Proteome of sorted CAR+ CD8+ T cells from anti-BCMA CAR-T infusion products of short-term responders in relapsed multiple myeloma (human) (rows 1–374 of 6374)

ARI0002h is an autologous CAR-T product: the patient's own T cells are engineered to carry a chimeric antigen receptor against BCMA, a surface protein on myeloma plasma cells, and are expanded in culture before infusion. CAR-positive CD8+ cytotoxic T cells were sorted from the infusion products of patients whose disease progressed within a year of treatment, and their total protein content was profiled by label-free mass spectrometry.

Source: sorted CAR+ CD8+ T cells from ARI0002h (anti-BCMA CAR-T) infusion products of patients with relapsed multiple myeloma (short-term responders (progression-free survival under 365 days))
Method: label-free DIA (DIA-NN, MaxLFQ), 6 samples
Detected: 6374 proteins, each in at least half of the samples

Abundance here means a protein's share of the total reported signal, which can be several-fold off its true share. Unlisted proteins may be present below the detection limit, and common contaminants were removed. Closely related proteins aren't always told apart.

| Rank | Gene | Share (ppm) |
| --- | --- | --- |
| 1 | H3-7 | 28000 |
| 2 | H4C1 | 25000 |
| 3 | H1-3 | 15000 |
| 4 | H2BC5 | 9600 |
| 5 | VIM | 9100 |
| 6 | H1-5 | 8300 |
| 7 | LCP1 | 7700 |
| 8 | TUBA1C | 6900 |
| 9 | ACTG1 | 6800 |
| 10 | HSP90AB1 | 5900 |
| 11 | H1-2 | 5500 |
| 12 | SLC25A5 | 4700 |
| 13 | ENO1 | 4600 |
| 14 | PKM | 4400 |
| 15 | CORO1A | 4300 |
| 16 | LDHA | 3700 |
| 17 | RPL27A | 3600 |
| 18 | TUBB4B | 3300 |
| 19 | RAN | 3200 |
| 20 | GAPDH | 3200 |
| 21 | HLA-A | 3100 |
| 22 | HNRNPA2B1 | 3100 |
| 23 | H2AX | 3100 |
| 24 | HNRNPC | 3100 |
| 25 | HSPE1 | 2800 |
| 26 | HSPA8 | 2700 |
| 27 | H1-4 | 2700 |
| 28 | H2AC21 | 2600 |
| 29 | DDX5 | 2600 |
| 30 | GZMA | 2500 |
| 31 | RAC2 | 2500 |
| 32 | ATP5F1A | 2500 |
| 33 | MSN | 2400 |
| 34 | HLA-DPB1 | 2400 |
| 35 | H3-3A | 2400 |
| 36 | YWHAQ | 2400 |
| 37 | GNAI2 | 2400 |
| 38 | FLNA | 2400 |
| 39 | HNRNPD | 2300 |
| 40 | HSPA5 | 2300 |
| 41 | ATP5F1B | 2300 |
| 42 | PFN1 | 2300 |
| 43 | EEF2 | 2300 |
| 44 | LDHB | 2300 |
| 45 | H2AZ1/H2AZ2 | 2200 |
| 46 | HSP90B1 | 2200 |
| 47 | RPS3 | 2200 |
| 48 | EIF4A1 | 2100 |
| 49 | PDIA3 | 2100 |
| 50 | HSPA6 | 2000 |
| 51 | PPIA | 2000 |
| 52 | RPS27A | 2000 |
| 53 | ANXA2 | 2000 |
| 54 | PGK1 | 1900 |
| 55 | MYH9 | 1900 |
| 56 | LMNB1 | 1900 |
| 57 | ALDOA | 1900 |
| 58 | PTMA | 1900 |
| 59 | S100A6 | 1900 |
| 60 | RPS9 | 1900 |
| 61 | HLA-C | 1900 |
| 62 | SFPQ | 1800 |
| 63 | HNRNPU | 1800 |
| 64 | HNRNPK | 1800 |
| 65 | NPM1 | 1800 |
| 66 | ARPC4 | 1800 |
| 67 | RPS18 | 1800 |
| 68 | RPL15 | 1800 |
| 69 | RPS20 | 1800 |
| 70 | RPS4X | 1800 |
| 71 | COTL1 | 1700 |
| 72 | RPL31 | 1700 |
| 73 | ANXA5 | 1700 |
| 74 | MT-CO2 | 1700 |
| 75 | RPL12 | 1600 |
| 76 | ALOX5AP | 1600 |
| 77 | NCL | 1600 |
| 78 | TMPO | 1600 |
| 79 | RPS2 | 1600 |
| 80 | ARL6IP5 | 1600 |
| 81 | PRDX1 | 1600 |
| 82 | GZMB | 1600 |
| 83 | ANXA6 | 1600 |
| 84 | MCM3 | 1500 |
| 85 | CLIC1 | 1500 |
| 86 | RPL22 | 1500 |
| 87 | PTPRC | 1500 |
| 88 | RPL30 | 1500 |
| 89 | PCBP1 | 1500 |
| 90 | RPS8 | 1500 |
| 91 | ARHGDIB | 1500 |
| 92 | RPS25 | 1500 |
| 93 | HSPD1 | 1400 |
| 94 | RPL14 | 1400 |
| 95 | TMEM109 | 1400 |
| 96 | RPL27 | 1400 |
| 97 | CFL1 | 1400 |
| 98 | HSP90AA1 | 1400 |
| 99 | TPI1 | 1400 |
| 100 | EBP | 1400 |
| 101 | S100A4 | 1400 |
| 102 | RPL8 | 1400 |
| 103 | SPTBN1 | 1400 |
| 104 | LGALS1 | 1400 |
| 105 | RPL36 | 1400 |
| 106 | PCNA | 1400 |
| 107 | HNRNPA1 | 1400 |
| 108 | SNRPD3 | 1400 |
| 109 | HSPA9 | 1400 |
| 110 | RPSA | 1400 |
| 111 | RAB1B | 1400 |
| 112 | EEF1G | 1400 |
| 113 | GPI | 1300 |
| 114 | HLA-B | 1300 |
| 115 | FBL | 1300 |
| 116 | SHMT2 | 1300 |
| 117 | CCT8 | 1300 |
| 118 | RPS6 | 1300 |
| 119 | STIP1 | 1300 |
| 120 | CALR | 1300 |
| 121 | RPL17 | 1300 |
| 122 | GDI2 | 1300 |
| 123 | XRCC6 | 1300 |
| 124 | RPL7 | 1200 |
| 125 | SLC25A3 | 1200 |
| 126 | TALDO1 | 1200 |
| 127 | RPL18 | 1200 |
| 128 | HLA-DRB1 | 1200 |
| 129 | MDH2 | 1200 |
| 130 | ARHGDIA | 1200 |
| 131 | CS | 1200 |
| 132 | RPS27 | 1200 |
| 133 | RPS15A | 1200 |
| 134 | PDIA6 | 1200 |
| 135 | H2BC26 | 1200 |
| 136 | RBMX | 1200 |
| 137 | TAPBP | 1200 |
| 138 | PGAM1 | 1200 |
| 139 | RPL7A | 1200 |
| 140 | RPL13A | 1200 |
| 141 | RPS13 | 1200 |
| 142 | AK2 | 1200 |
| 143 | P4HB | 1100 |
| 144 | RHOG | 1100 |
| 145 | LBR | 1100 |
| 146 | XRCC5 | 1100 |
| 147 | CAP1 | 1100 |
| 148 | PPP1R9B | 1100 |
| 149 | RPL26 | 1100 |
| 150 | SRSF3 | 1100 |
| 151 | ACTN4 | 1100 |
| 152 | SH3BGRL3 | 1100 |
| 153 | RPS3A | 1100 |
| 154 | FDPS | 1100 |
| 155 | MIF | 1100 |
| 156 | MACROH2A1 | 1100 |
| 157 | FABP5 | 1100 |
| 158 | TPM4 | 1100 |
| 159 | RPL35 | 1100 |
| 160 | SHPK | 1100 |
| 161 | UBE2N | 1100 |
| 162 | CANX | 1100 |
| 163 | TAGLN2 | 1100 |
| 164 | PA2G4 | 1000 |
| 165 | ARPC3 | 1000 |
| 166 | ERP29 | 1000 |
| 167 | SLC25A6 | 1000 |
| 168 | RPL10A | 1000 |
| 169 | RPS28 | 1000 |
| 170 | RPN1 | 1000 |
| 171 | HSPA1A/HSPA1B | 1000 |
| 172 | GSTO1 | 1000 |
| 173 | ANXA1 | 980 |
| 174 | SRSF6 | 980 |
| 175 | RPS23 | 980 |
| 176 | RPS14 | 980 |
| 177 | CDC42 | 970 |
| 178 | RPL23A | 970 |
| 179 | RPL35A | 960 |
| 180 | HNRNPH1 | 950 |
| 181 | ARPC5 | 950 |
| 182 | HNRNPM | 940 |
| 183 | TKT | 940 |
| 184 | RPS26 | 940 |
| 185 | PRDX3 | 930 |
| 186 | MDH1 | 930 |
| 187 | S100A11 | 920 |
| 188 | PSMD11 | 920 |
| 189 | PPIB | 920 |
| 190 | ACTR3 | 910 |
| 191 | RAP1A | 890 |
| 192 | CD8A | 890 |
| 193 | SNRPD2 | 890 |
| 194 | VCP | 880 |
| 195 | RPL10 | 880 |
| 196 | G6PD | 870 |
| 197 | WDR1 | 870 |
| 198 | DDX39A | 870 |
| 199 | DIABLO | 870 |
| 200 | RPL13 | 860 |
| 201 | GNB2 | 850 |
| 202 | RPLP0 | 850 |
| 203 | RPS5 | 850 |
| 204 | VDAC1 | 850 |
| 205 | RAB11B | 850 |
| 206 | PSMA7 | 850 |
| 207 | DDOST | 840 |
| 208 | FAU | 840 |
| 209 | RPL4 | 840 |
| 210 | RAB7A | 840 |
| 211 | ARPC2 | 840 |
| 212 | PTBP1 | 840 |
| 213 | RPS7 | 830 |
| 214 | CAPZA1 | 830 |
| 215 | MYL6 | 830 |
| 216 | DHX9 | 830 |
| 217 | RPS19 | 820 |
| 218 | SUMO2 | 820 |
| 219 | SFXN1 | 820 |
| 220 | TXN | 810 |
| 221 | PHB1 | 810 |
| 222 | SYNCRIP | 800 |
| 223 | SMC2 | 800 |
| 224 | YBX1 | 790 |
| 225 | HNRNPF | 790 |
| 226 | PGD | 790 |
| 227 | TAP1 | 790 |
| 228 | RPL28 | 790 |
| 229 | SRSF1 | 790 |
| 230 | SET | 790 |
| 231 | SLTM | 790 |
| 232 | CALM1/CALM2/CALM3 | 780 |
| 233 | PAICS | 780 |
| 234 | PHB2 | 780 |
| 235 | RPL11 | 770 |
| 236 | ESYT1 | 770 |
| 237 | RPL6 | 770 |
| 238 | HP1BP3 | 770 |
| 239 | HDAC1 | 760 |
| 240 | HLA-F | 760 |
| 241 | CCT4 | 760 |
| 242 | UBA1 | 760 |
| 243 | GNG2 | 760 |
| 244 | AHNAK | 760 |
| 245 | NME2 | 750 |
| 246 | TOR1AIP1 | 750 |
| 247 | MYL12B/MYL12A | 750 |
| 248 | SSR4 | 750 |
| 249 | SRSF7 | 750 |
| 250 | NOP58 | 750 |
| 251 | PSME1 | 740 |
| 252 | PRDX6 | 740 |
| 253 | ATP5ME | 740 |
| 254 | ELAVL1 | 740 |
| 255 | RPL23 | 730 |
| 256 | COX4I1 | 730 |
| 257 | RACK1 | 720 |
| 258 | FASN | 720 |
| 259 | PCBP2 | 720 |
| 260 | RPS11 | 720 |
| 261 | EZR | 720 |
| 262 | SUB1 | 710 |
| 263 | PSME2 | 710 |
| 264 | TUBB3 | 710 |
| 265 | FKBP1A | 710 |
| 266 | HNRNPL | 710 |
| 267 | H2AC7 | 700 |
| 268 | PSMB1 | 700 |
| 269 | TUFM | 700 |
| 270 | LMNA | 700 |
| 271 | GSTP1 | 690 |
| 272 | HLA-DRA | 690 |
| 273 | MAGOHB | 690 |
| 274 | SLC25A11 | 690 |
| 275 | PTPRCAP | 690 |
| 276 | STMN1 | 690 |
| 277 | CCT3 | 690 |
| 278 | GANAB | 680 |
| 279 | HMGB2 | 680 |
| 280 | LMAN1 | 680 |
| 281 | RAB27A | 680 |
| 282 | RPL9 | 680 |
| 283 | CCT6A | 680 |
| 284 | SRSF2 | 670 |
| 285 | HMGB1 | 670 |
| 286 | NONO | 670 |
| 287 | PRDX2 | 670 |
| 288 | TCP1 | 660 |
| 289 | MCM5 | 660 |
| 290 | RPL5 | 660 |
| 291 | MYO1G | 650 |
| 292 | CLTC | 650 |
| 293 | SQOR | 650 |
| 294 | FEN1 | 640 |
| 295 | CAD | 640 |
| 296 | LAMP1 | 640 |
| 297 | HNRNPR | 640 |
| 298 | RPL3 | 640 |
| 299 | PDIA4 | 640 |
| 300 | MVP | 630 |
| 301 | PARP1 | 630 |
| 302 | RBBP4 | 630 |
| 303 | CAPZB | 630 |
| 304 | CTSD | 620 |
| 305 | RALY | 620 |
| 306 | ARF5 | 620 |
| 307 | PLP2 | 620 |
| 308 | RPL36A | 620 |
| 309 | ETFB | 620 |
| 310 | H2AC6 | 620 |
| 311 | TMX1 | 620 |
| 312 | RPL19 | 620 |
| 313 | STAT1 | 620 |
| 314 | ARPC1B | 610 |
| 315 | RPL34 | 610 |
| 316 | ACTR2 | 600 |
| 317 | KPNB1 | 600 |
| 318 | ANP32A | 600 |
| 319 | SND1 | 590 |
| 320 | PRKCSH | 590 |
| 321 | COX6C | 590 |
| 322 | ITGB2 | 590 |
| 323 | SAMHD1 | 590 |
| 324 | RRM2 | 590 |
| 325 | MTHFD1 | 590 |
| 326 | PRDX5 | 590 |
| 327 | TFRC | 580 |
| 328 | SF3B3 | 580 |
| 329 | CD74 | 580 |
| 330 | PARK7 | 580 |
| 331 | IDH2 | 580 |
| 332 | GOT2 | 580 |
| 333 | CCT2 | 580 |
| 334 | RPN2 | 580 |
| 335 | PSMA2 | 580 |
| 336 | RPL29 | 580 |
| 337 | IQGAP1 | 570 |
| 338 | SSR1 | 570 |
| 339 | RPLP2 | 570 |
| 340 | DEK | 570 |
| 341 | PABPC1 | 570 |
| 342 | H1-10 | 570 |
| 343 | B2M | 560 |
| 344 | DDB1 | 560 |
| 345 | KHSRP | 560 |
| 346 | DUT | 550 |
| 347 | RPS16 | 550 |
| 348 | HK1 | 550 |
| 349 | SPTAN1 | 550 |
| 350 | YWHAB | 550 |
| 351 | DPP4 | 550 |
| 352 | SPCS3 | 550 |
| 353 | FUBP1 | 550 |
| 354 | CDK1 | 540 |
| 355 | LCK | 540 |
| 356 | ATP5F1C | 540 |
| 357 | EWSR1 | 540 |
| 358 | GNB1 | 540 |
| 359 | RPS12 | 540 |
| 360 | CCT7 | 540 |
| 361 | LRRC59 | 540 |
| 362 | YWHAH | 540 |
| 363 | RHOA | 530 |
| 364 | SERBP1 | 530 |
| 365 | TOP2A | 530 |
| 366 | PSMA1 | 530 |
| 367 | CDC37 | 520 |
| 368 | MATR3 | 520 |
| 369 | ATP1A1 | 520 |
| 370 | HNRNPA3 | 520 |
| 371 | AIP | 520 |
| 372 | ANP32B | 520 |
| 373 | VDAC2 | 520 |
| 374 | ST13 | 510 |

Histones, cytoskeletal proteins such as vimentin, actin, tubulin and the leukocyte-restricted plastin-2 and coronin-1A lead the list, as expected for whole lymphocytes. Glycolytic enzymes (alpha-enolase, pyruvate kinase, lactate dehydrogenase A and B, GAPDH) are also among the most abundant, consistent with cells activated and expanded in culture, and the cytotoxic granule protease granzyme A ranks high. HLA class II chains are present, which is typical of activated human T cells.